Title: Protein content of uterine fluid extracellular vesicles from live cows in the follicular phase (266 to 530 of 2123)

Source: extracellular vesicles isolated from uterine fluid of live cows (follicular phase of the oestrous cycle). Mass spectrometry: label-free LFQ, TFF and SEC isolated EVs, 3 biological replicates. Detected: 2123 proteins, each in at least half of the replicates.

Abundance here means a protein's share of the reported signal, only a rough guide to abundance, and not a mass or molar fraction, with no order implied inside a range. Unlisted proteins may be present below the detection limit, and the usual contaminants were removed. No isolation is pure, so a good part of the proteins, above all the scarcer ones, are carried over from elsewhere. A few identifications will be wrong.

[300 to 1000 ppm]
Symbol	Description
A0A3Q1LI44	Ig-like domain-containing protein
A0A3Q1LPG0	Ig-like domain-containing protein
A0A3Q1LZH1	
A0A3Q1M0P0	
A0A3Q1MR74	
ACLY	ATP-citrate synthase
ADA	Adenosine deaminase
AGRN	Agrin
AHNAK	AHNAK nucleoprotein
AKR1A1	Aldo-keto reductase family 1 member A1
ALDOA	Fructose-bisphosphate aldolase
ANXA11	Annexin A11
ANXA3	Annexin A3
ANXA7	Annexin A7
APRT	Adenine phosphoribosyltransferase
ARHGDIA	Rho GDP-dissociation inhibitor 1
ATOX1	Copper transport protein ATOX1
BANF1	Barrier-to-autointegration factor
BCAP31	B-cell receptor-associated protein
C1QA	Complement C1q subcomponent subunit A
C1QB	Complement C1q subcomponent subunit B
C1QC	Adiponectin B
C9	Complement component C9
CALR	Calreticulin
CANX	Calnexin
CAPZA1	F-actin-capping protein subunit alpha-1
CAPZB	F-actin-capping protein subunit beta
CCDC6	Coiled-coil domain containing 6
CCT4	T-complex protein 1 subunit delta
CCT6A	T-complex protein 1 subunit zeta
CDH17	Cadherin-17
CDK5	Cyclin-dependent kinase 5
CFB	Complement factor B
CHMP4B	CHMP4B protein
CHMP5	Charged multivesicular body protein 5
CLDN3	Claudin-3
CLTA	Clathrin light chain A
CNDP2	Cytosolic non-specific dipeptidase
CNN3	Calponin-3
CNP	2',3'-cyclic-nucleotide 3'-phosphodiesterase
COL15A1	Collagen type XV alpha 1 chain
COL1A1	Collagen alpha-1(I) chain
COPB1	Coatomer subunit beta
COPB2	Coatomer subunit beta'
COPG1	Coatomer subunit gamma-1
CSE1L	Exportin-2
CSK	Tyrosine-protein kinase CSK
CTNNB1	Catenin beta-1
CYB5B	Cytochrome b5
CYBRD1	Plasma membrane ascorbate-dependent reductase CYBRD1
CYFIP1	Cytoplasmic FMR1-interacting protein
DDX39B	Spliceosome RNA helicase DDX39B
DSTN	Destrin
DYNLL2	Dynein light chain 2, cytoplasmic
EEF1G	Elongation factor 1-gamma
EHD1	EH domain-containing protein 1
EIF3E	Eukaryotic translation initiation factor 3 subunit E
EIF5A	Eukaryotic translation initiation factor 5A-1
EMB	Embigin
ENPP1	Ectonucleotide pyrophosphatase/phosphodiesterase family member 1
ENPP3	Ectonucleotide pyrophosphatase/phosphodiesterase family member 3
ENTPD2	apyrase
EPS8L2	Epidermal growth factor receptor kinase substrate 8-like protein 2
F11R	Junctional adhesion molecule A
F1MKS5	
F1N160	
F2	Prothrombin
F6QEU6	
FARP1	FERM, ARHGEF and pleckstrin domain-containing protein 1
FASN	Fatty acid synthase
FAU	Small ribosomal subunit protein eS30
FBLN1	Fibulin 1
FKBP4	Peptidyl-prolyl cis-trans isomerase FKBP4
FRK	Tyrosine-protein kinase
FTH1	Ferritin heavy chain
FTL	Ferritin light chain
G6PD	Glucose-6-phosphate 1-dehydrogenase
G8JKW7	
GARRE1	Granule associated Rac and RHOG effector 1
GGT1	Glutathione hydrolase
GIPC2	PDZ domain-containing protein GIPC2
GLIPR2	Golgi-associated plant pathogenesis-related protein 1
GNAI3	Guanine nucleotide binding protein (G protein), alpha inhibiting activity polypeptide 3
GNAS	Guanine nucleotide-binding protein G(s) subunit alpha isoforms short
GNG10	Guanine nucleotide-binding protein subunit gamma
GPRC5C	G-protein coupled receptor family C group 5 member C
H2AC20	Histone H2A type 2-C
H3-3A/H3-5	Histone H3.3
HCK	Tyrosine-protein kinase
HNRNPU	Heterogeneous nuclear ribonucleoprotein U
HPX	Hemopexin
HSD17B12	Very-long-chain 3-oxoacyl-CoA reductase
HSP90B1	Endoplasmin
HSPA1A/HSPA1B	Heat shock 70 kDa protein 1A
HSPA4	Heat shock 70 kDa protein 4
HSPA5	Endoplasmic reticulum chaperone BiP
IST1	IST1 homolog
ITGA3	Integrin alpha-3
ITGB1	Integrin beta-1
ITGB6	Integrin beta-6
ITIH2	Inter-alpha-trypsin inhibitor heavy chain 2
ITIH4	Inter-alpha-trypsin inhibitor heavy chain H4
JUP	Junction plakoglobin
KNG2	Kininogen-2
KRT7	Keratin, type II cytoskeletal 7
KRT8	Keratin, type II cytoskeletal 8
LAMP2	Lysosome-associated membrane glycoprotein 2
LGALS1	Galectin-1
LGALS3	Galectin
LGALS3BP	Galectin-3-binding protein
LRRC57	Leucine-rich repeat-containing protein 57
MAP4	Microtubule-associated protein 4
MYADM	Myeloid-associated differentiation marker
MYH14	Myosin heavy chain 14
MYL3	Myosin light chain 3
MYL9/MYL12B	Myosin regulatory light polypeptide 9
MYO1D	Unconventional myosin-Id
MYOF	Myoferlin
NIBAN1	Niban apoptosis regulator 1
NME2	Nucleoside diphosphate kinase B
NPM1	Nucleophosmin
OTUB1	Ubiquitin thioesterase
P62803	Histone H4
PABPC4	Polyadenylate-binding protein
PCBP1	Poly(rC)-binding protein 1
PCBP2	Poly(RC) binding protein 2
PDCD10	Programmed cell death protein 10
PEBP4	Phosphatidylethanolamine-binding protein 4
PFKL	ATP-dependent 6-phosphofructokinase, liver type
PGAM1	Phosphoglycerate mutase 1
PGK1	Phosphoglycerate kinase 1
PGRMC1	Membrane-associated progesterone receptor component 1
PHGDH	D-3-phosphoglycerate dehydrogenase
PLS1	Plastin-1
PLS3	Plastin-3
PPP2R1A	Serine/threonine-protein phosphatase 2A 65 kDa regulatory subunit A alpha isoform
PRDX6	Peroxiredoxin-6
PREP	Prolyl endopeptidase
PRKAR2A	cAMP-dependent protein kinase type II-alpha regulatory subunit
PRSS8	tryptase
PSAP	Prosaposin
PSMA6	Proteasome subunit alpha type-6
PSMD13	26S proteasome non-ATPase regulatory subunit 13
PSMD2	26S proteasome non-ATPase regulatory subunit 2
PSME1	Proteasome activator complex subunit 1
PTGES3	Prostaglandin E synthase 3
PTTG1IP	PTTG1 interacting protein
PYCR3	Pyrroline-5-carboxylate reductase 3
RAB27B	Ras-related protein Rab-27B
RAB5C	Ras-related protein Rab-5C
RAB7A	Ras-related protein Rab-7a
RAB8A	Ras-related protein Rab-8A
RACK1	Small ribosomal subunit protein RACK1
RALB	small monomeric GTPase
RAP1B	Ras-related protein Rap-1b
RAP2C	Ras-related protein Rap-2c
RHOC	Rho-related GTP-binding protein RhoC
RPL12	Large ribosomal subunit protein uL11
RPL13A	Large ribosomal subunit protein uL13
RPL22	Large ribosomal subunit protein eL22
RPL30	Large ribosomal subunit protein eL30
RPL38	Large ribosomal subunit protein eL38
RPL5	Large ribosomal subunit protein uL18
RPL9	Large ribosomal subunit protein uL6
RPN1	Dolichyl-diphosphooligosaccharide--protein glycosyltransferase subunit 1
RPS10	Small ribosomal subunit protein eS10
RPS13	Small ribosomal subunit protein uS15
RPS17	Small ribosomal subunit protein eS17
RPS19	Small ribosomal subunit protein eS19
RPS20	Small ribosomal subunit protein uS10
RPS5	Small ribosomal subunit protein uS7
RPS7	Small ribosomal subunit protein eS7
RRAS	RAS related
S100A12	Protein S100-A12
S100A4	Protein S100-A4
SAA3	Serum amyloid A protein
SEMA7A	Semaphorin-7A
SERPINA3-3	Endopin 1b
SERPINB1	Leukocyte elastase inhibitor
SERPINC1	Antithrombin-III
SLC31A1	Copper transport protein
SLC44A2	Choline transporter-like protein 2
SNAP23	Synaptosomal-associated protein
SRC	Tyrosine-protein kinase
STK24	Serine/threonine-protein kinase 24
STOM	STOM protein
STX3	Syntaxin-3
STXBP1	Syntaxin-binding protein 1
STXBP2	Syntaxin-binding protein 1
TACSTD2	Tumor-associated calcium signal transducer 2
TAGLN2	Transgelin-2
THY1	Thy-1 membrane glycoprotein
TLN2	Talin 2
TMED10	Transmembrane emp24 domain-containing protein 10
TOLLIP	Toll-interacting protein
TPI1	Triosephosphate isomerase
TPM3	Tropomyosin alpha-3 chain
TPT1	Translationally-controlled tumor protein
TTR	Transthyretin
TUBB2B	Tubulin beta-2B chain
UBA1	Ubiquitin-like modifier-activating enzyme 1
UBE2N	Ubiquitin-conjugating enzyme E2 N
VAT1	Synaptic vesicle membrane protein VAT-1 homolog
VCP	Transitional endoplasmic reticulum ATPase
VNN2	Vanin 2
VTN	Vitronectin
WDR1	WD repeat-containing protein 1
YES1	Tyrosine-protein kinase
YWHAH	14-3-3 protein eta
YWHAQ	14-3-3 protein theta

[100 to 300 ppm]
Gene	Protein
A0A3Q1LIR5	
A0A3Q1M667	Ig-like domain-containing protein
ACTR2	Actin-related protein 2
ACTR3	Actin-related protein 3
AGT	Angiotensinogen
ALDH3B1	Aldehyde dehydrogenase family 3 member B1
BCAT1	Branched-chain-amino-acid aminotransferase
BPNT1	3'(2'),5'-bisphosphate nucleotidase 1
C4A	Complement component 4A
CAPG	Macrophage-capping protein
CAPN1	Calpain-1 catalytic subunit
CCT2	T-complex protein 1 subunit beta
CCT5	T-complex protein 1 subunit epsilon
CCT8	T-complex protein 1 subunit theta
CD44	CD44 antigen
CFDP2	Craniofacial development protein 2
CHMP2A	Charged multivesicular body protein 2A
CLDN7	Claudin-7
COL1A2	Collagen alpha-2(I) chain
COPA	Coatomer subunit alpha
CRIM1	Cysteine-rich motor neuron 1 protein
DPYSL3	DPYSL3 protein
DYNLL1	Dynein light chain 1, cytoplasmic
E1BKS0	
EPS8	Epidermal growth factor receptor kinase substrate 8
FLNA	Filamin A
FN1	Fibronectin
G5E5T5	Ig-like domain-containing protein
GNA11	Guanine nucleotide-binding protein subunit alpha-11
GNA13	G protein subunit alpha 13
GPRC5A	G protein-coupled receptor class C group 5 member A
HINT1	Adenosine 5'-monophosphoramidase HINT1
IPO5	Importin 5
LIN7C	Protein lin-7 homolog C
M-SAA3.2	Serum amyloid A protein
MDH1	Malate dehydrogenase, cytoplasmic
MOB1A	MOB1, Mps One Binder kinase activator-like 1B (Yeast)
MYO6	Unconventional myosin-VI
OLFM4	Olfactomedin 4
PDIA3	Protein disulfide-isomerase A3
PPP1CB	Serine/threonine-protein phosphatase PP1-beta catalytic subunit
PSMA1	Proteasome subunit alpha type-1
PSMA5	Proteasome subunit alpha type-5
RAB35	Ras-related protein Rab-35
RHPN2	Rhophilin-2
RPL37	Large ribosomal subunit protein eL37
RPS12	Small ribosomal subunit protein eS12
RPSA	Small ribosomal subunit protein uS2
SEPTIN7	Septin-7
SUSD2	Sushi domain containing 2
SYPL1	Synaptophysin like 1
TCP1	T-complex protein 1 subunit alpha
TMSB4	Thymosin beta-4
TTLL12	Tubulin tyrosine ligase like 12
VPS52	Vacuolar protein sorting-associated protein 52 homolog